## Mouse immortalised bone marrow-derived macrophages after 6 h of LPS versus untreated

Control immortalised mouse bone marrow-derived macrophages, which express Cas9 and a guide RNA against GFP, were stimulated with 100 ng/ml lipopolysaccharide (LPS) for 6 hours. LPS from Gram-negative bacteria is sensed by Toll-like receptor 4. Through NF-kB it drives inflammatory genes, and through IRF3 it drives type I interferon, which in turn induces interferon-stimulated genes.

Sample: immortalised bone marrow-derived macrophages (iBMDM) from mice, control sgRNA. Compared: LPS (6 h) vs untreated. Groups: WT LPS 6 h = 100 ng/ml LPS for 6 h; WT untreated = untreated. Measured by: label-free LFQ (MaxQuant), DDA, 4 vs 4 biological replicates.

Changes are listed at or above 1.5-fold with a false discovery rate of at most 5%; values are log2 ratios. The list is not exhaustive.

Of 4954 proteins tested, 53 were higher and 17 lower in “WT LPS 6 h” than in “WT untreated”.

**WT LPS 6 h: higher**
Ptgs2: +4.9, 4/4 agree, q=0.001; Cd69: +3.5, 4/4 agree, q=2e-09; Acod1: +2.6, 4/4 agree, q=3e-09; Irf7: +2.3, 4/4 agree, q=1e-05; Traf1: +1.9, 4/4 agree, q=2e-05; Ifit3: +1.6, 4/4 agree, q=0.001; Zfp36: +1.6, 3/3 agree, q=0.01; Tnfrsf1b: +1.5, 4/4 agree, q=0.005; Gpr84: +1.5, 4/4 agree, q=2e-05; Ifit1: +1.5, 4/4 agree, q=0.0007; Sqstm1: +1.4, 4/4 agree, q=2e-05; Ifit2: +1.4, 4/4 agree, q=1e-05; Lrrc8d: +1.4, 4/4 agree, q=0.0008; Icam1: +1.3, 4/4 agree, q=0.0005; Ccl9: +1.3, 4/4 agree, q=0.01; Alas1: +1.3, 4/4 agree, q=0.001; Irak2: +1.2, 4/4 agree, q=0.0006; Isg15: +1.1, 4/4 agree, q=0.0006; Mmp12: +1.1, 4/4 agree, q=0.004; Herpud1: +1.1, 4/4 agree, q=0.001; Zfp36l1: +1.1, 4/4 agree, q=0.009.
Cpd: +1.0, 4/4 agree, q=0.0007; Oasl1: +1.0, 4/4 agree, q=0.003; Fcgr2: +1.0, 4/4 agree, q=0.007; Nlrp3: +0.9, 4/4 agree, q=0.003; Filip1l: +0.9, 4/4 agree, q=0.04; Lrrc25: +0.9, 4/4 agree, q=0.003; Parp14: +0.9, 4/4 agree, q=0.0006; Helz2: +0.9, 4/4 agree, q=0.03; Fndc3a: +0.9, 4/4 agree, q=0.008; Rel: +0.9, 4/4 agree, q=0.002; Nadk: +0.8, 4/4 agree, q=0.01; Cebpb: +0.8, 4/4 agree, q=0.04; Ehd1: +0.8, 4/4 agree, q=3e-05; Cd14: +0.8, 4/4 agree, q=0.0005; Ldlr: +0.8, 4/4 agree, q=0.003; Spryd7: +0.8, 4/4 agree, q=0.01; Plaur: +0.8, 4/4 agree, q=0.002; Tnip1: +0.8, 4/4 agree, q=0.008; Znfx1: +0.7, 4/4 agree, q=0.002; Cmpk2: +0.7, 4/4 agree, q=0.003; Zeb2: +0.7, 4/4 agree, q=0.02.
Irgm2: +0.7, 4/4 agree, q=0.005; Itga5: +0.7, 4/4 agree, q=0.0006; Igsf6: +0.7, 4/4 agree, q=0.04; Ifitm3: +0.7, 4/4 agree, q=0.003; Odc1: +0.7, 3/3 agree, q=0.03; Parp12: +0.6, 4/4 agree, q=0.03; Nfkb1: +0.6, 4/4 agree, q=0.002; Tor3a: +0.6, 4/4 agree, q=0.002; Lamc1: +0.6, 4/4 agree, q=0.008.

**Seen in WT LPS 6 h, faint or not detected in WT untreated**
Il1a: 4/4 replicates; Il1b: 4/4 replicates.

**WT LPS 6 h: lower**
Nuf2: -2.3, 4/4 agree, q=0.003; Stk17b: -2.2, 3/3 agree, q=0.001; Xdh: -1.0, 4/4 agree, q=0.01; Angptl2: -1.0, 4/4 agree, q=0.02; Ect2: -1.0, 4/4 agree, q=0.03; Hmmr: -0.9, 4/4 agree, q=0.003; Csf1r: -0.9, 4/4 agree, q=0.02; Hpgds: -0.9, 4/4 agree, q=0.04; Prrc1: -0.8, 4/4 agree, q=0.007; Cdca5: -0.8, 4/4 agree, q=0.008; Clspn: -0.7, 4/4 agree, q=0.003; Gda: -0.7, 4/4 agree, q=0.02; Rrm2: -0.7, 4/4 agree, q=0.006; Kif20a: -0.7, 4/4 agree, q=0.01; Gstm1: -0.6, 4/4 agree, q=0.0007; Dynlrb1: -0.6, 4/4 agree, q=0.03.

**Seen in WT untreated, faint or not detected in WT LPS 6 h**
Mdp1: 4/4 replicates.

The induced proteins include NF-kB targets such as prostaglandin G/H synthase 2 (COX-2), TRAF1, ICAM1, NLRP3, and interleukin-1 alpha and beta. Interleukin-1 alpha and beta were detected only after stimulation. Interferon-stimulated proteins also rise, including IRF7, IFIT1-3, ISG15 and OASL1, and the immunometabolic enzyme ACOD1 is up as well. Mitotic and DNA-replication proteins (NUF2, ECT2, HMMR, KIF20A, RRM2) and the CSF-1 receptor fall, in line with LPS-activated macrophages slowing proliferation.